5567070, 60S ribosomal protein L26, Aedes aegypti

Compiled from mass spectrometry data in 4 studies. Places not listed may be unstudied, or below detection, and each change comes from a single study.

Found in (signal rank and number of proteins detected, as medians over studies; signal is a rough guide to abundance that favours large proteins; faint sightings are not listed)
  Aag-2 cells (Aedes aegypti with Chikungunya virus); no. 96 of 1300 (1 study)
  Aag-2 cells; no. 110 of 1400 (1 study)
  midgut; no. 230 of 2900 (1 study)
  testis (Aedes aegypti with Wolbachia pipientis); no. 420 of 2400 (1 study)
  embryo (Aedes aegypti with Wolbachia pipientis); no. 290 of 1000 (1 study)
  larva; no. 440 of 860 (1 study)